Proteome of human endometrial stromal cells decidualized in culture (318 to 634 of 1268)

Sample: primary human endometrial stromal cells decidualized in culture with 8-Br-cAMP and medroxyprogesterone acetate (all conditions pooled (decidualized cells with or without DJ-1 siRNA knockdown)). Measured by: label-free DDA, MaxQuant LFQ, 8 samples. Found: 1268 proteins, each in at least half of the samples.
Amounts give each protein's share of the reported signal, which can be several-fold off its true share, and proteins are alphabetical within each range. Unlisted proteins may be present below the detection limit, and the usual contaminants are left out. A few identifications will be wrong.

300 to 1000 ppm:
- ACADVL
- ACO2
- AHCY
- ALDH18A1
- ALDH9A1
- ANXA4
- APMAP
- ARPC2
- ARPC5
- ASPH
- ATP1A1
- ATP2A2
- ATP5PO
- B2M
- BASP1
- CCT7
- CD63
- CFL2
- CMPK1
- CNN3
- COL1A2
- COPE
- CTSC
- CTSL
- DDX1
- DPYSL3
- DSTN
- ECHS1
- EIF3A
- ERP44
- EZR
- GBE1
- GFPT1
- GNS
- GOT2
- H1-5
- HMGB1/HMGB1P1
- HSD17B4
- IKBIP
- ILK
- IMMT
- IPO5
- LIMA1
- MME
- NONO
- NPEPPS
- PALLD
- PCBP1
- PDCD6IP
- PEA15
- PGLS
- PGRMC2
- PLOD2
- PSMA1
- PSMA3
- PSMA6
- PSMD11
- PSMD2
- PSME1
- RAB11A/RAB11B
- RAB7A
- RNH1
- RPL12
- RPL13A
- RPL14
- RPL17
- RPL19
- RPL21
- RPL22
- RPL23A
- RPL24
- RPL7
- RPS11
- RPS15
- RPS21
- RPS28
- RPS6
- RSU1
- RTCB
- SCARB2
- SEPTIN9
- SPTAN1
- STMN1
- SYNCRIP
- SYNPO2
- TCP1
- TXNDC12
- UBE2N/UBE2NL
- UBE2V1
- UGDH
- XRCC5
- YWHAH

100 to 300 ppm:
- ACAT2
- ACO1
- AK1
- AK3
- AKAP12
- ALCAM
- ALDH7A1
- ANXA11
- ANXA7
- AP2A1
- ARF1/ARF3
- ARF4
- ARPC1B
- ATL3
- ATP2B1
- ATP5F1C
- ATP5PB
- ATP5PD
- ATP6V0D1
- ATP6V1A
- BSG
- CAMK2D
- CAP2
- CAPN1
- CAPNS1
- CAVIN3
- CD248
- CDC37
- CDC42
- CDH2
- CLTA
- CNN1
- COL3A1
- COL6A3
- COL8A1
- COPZ1
- CORO1B
- COX4I1
- COX5B
- CS
- CSRP2
- CTNNA1
- CTPS1
- CTSA
- CUTA
- CYCS
- CYFIP1/CYFIP2
- CYP51A1
- DARS1
- DBN1
- DCN
- DCTN1
- DCTN2
- DDB1
- DDX5
- DECR1
- DLD
- DLST
- DNAJC8
- DYNLRB1
- EIF2S1
- EIF2S3/EIF2S3B
- EIF3B
- EIF3F
- EIF4H
- ELOC
- ERLIN2
- ETFA
- FAM114A1
- FDPS
- FH
- FKBP11
- FKBP1A
- FKBP3
- FKBP7
- FKBP9
- FTL
- G3BP1
- GARS1
- GLB1
- GLO1
- GNAI2/GNAI1/GNAI3
- GNPDA1
- GYG1
- HDGF
- HEXA
- HIBADH
- HINT1
- HK1
- HNRNPA3
- HNRNPH1
- HNRNPL
- HP1BP3
- HSPA4
- HSPH1
- IDH2
- ILF2
- ILF3
- IMPDH2
- ITGA1
- ITGA5
- ITGAV
- KARS1
- KHSRP
- KIF5B
- KTN1
- LAMP2
- LAP3
- LMAN2
- LMNB2
- LPP
- LRP1
- LRPPRC
- MANF
- MAPRE1
- MATR3
- MMP14
- MTPN
- NAMPT
- NANS
- NAP1L1
- NARS1
- NDUFS1
- NOMO2/NOMO1/NOMO3
- NPC2
- NSF
- NUCB1
- NUCB2
- NUDT5
- NUTF2
- OAT
- PA2G4
- PAK2
- PAPSS2
- PARVA
- PCMT1
- PDCD5
- PDLIM5
- PEPD
- PFKP
- PGM3
- PGRMC1
- PLOD3
- PPA1
- PPP2CA/PPP2CB
- PRMT1
- PSMA2
- PSMA4
- PSMB1
- PSMB2
- PSMB3
- PSMB4
- PSMB6
- PSMC2
- PSMC4
- PSMC5
- PSMD1
- PSMD13
- PSMD3
- PSME2
- PTK7
- RAB2A
- RAB5C
- RAB6A/RAB6B
- RAC1
- RAD23B
- RAP1A/RAP1B
- RARS1
- REEP5
- REXO2
- RPL18
- RPL18A
- RPL26
- RPL31
- RPL32
- RPL34
- RPL35
- RPL35A
- RPL38
- RPS15A
- RPS23
- RPS24
- RPS27L
- RPS5
- S100A4
- SCP2
- SEC13
- SEC24D
- SFPQ
- SLC25A6/SLC25A4
- SLC3A2
- SNX3
- SOD1
- SPARC
- SPCS2
- SPCS3
- SPTBN1
- SRI
- SRM
- SRSF3
- SSB
- STAT1
- STRAP
- STT3A
- SUMO2/SUMO4
- TBCA
- TFG
- TFRC
- TMED9
- TMEM43
- TMX3
- TNPO1
- TPP1
- TRIM28
- TWF1
- U2AF2
- UFM1
- UGGT1
- UQCRC1
- UQCRC2
- USO1
- USP14
- VDAC3
- VPS35
- XRCC6